== Polycomb protein SCMH1 (Scmh1), Mus musculus ==

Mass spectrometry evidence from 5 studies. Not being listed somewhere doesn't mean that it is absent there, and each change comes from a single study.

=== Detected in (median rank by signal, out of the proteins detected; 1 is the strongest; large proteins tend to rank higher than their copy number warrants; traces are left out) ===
spermatocytes — rank 2300 of 7000 (1 study)
spermatogonia — rank 2800 of 7300 (1 study)
round spermatids — rank 3600 of 7000 (1 study)
NIH-3T3 cells — rank 3600 of 6800 (1 study)

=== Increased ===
wild-type C. rodentium-attached cells (6 dpi) vs uninfected, in EpCAM+ colonic epithelial cells sorted from distal colon of C57BL/6 mice: 1.6× (n=3)
CRM12 C. rodentium-attached cells (6 dpi) vs uninfected, in EpCAM+ colonic epithelial cells sorted from distal colon of C57BL/6 mice: 2× (n=3)

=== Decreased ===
Compound 27 Elovl1 inhibitor (7 days) vs vehicle, in membrane fraction of bone marrow cells from INR leukemic mice co-cultured with bone marrow endothelial cells: 1.8× (n=3)
C. rodentium-attached vs non-attached cells, wild-type infection at 6 dpi, in EpCAM+ colonic epithelial cells sorted from distal colon of C57BL/6 mice: 1.6× (n=3)

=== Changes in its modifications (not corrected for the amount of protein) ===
S246 phosphorylation (Q8K214): JAK2 V617F vs wild-type JAK2, both untreated, in mouse Ba/F3 pro-B cells expressing JAK2: 3.3× lower (n=4)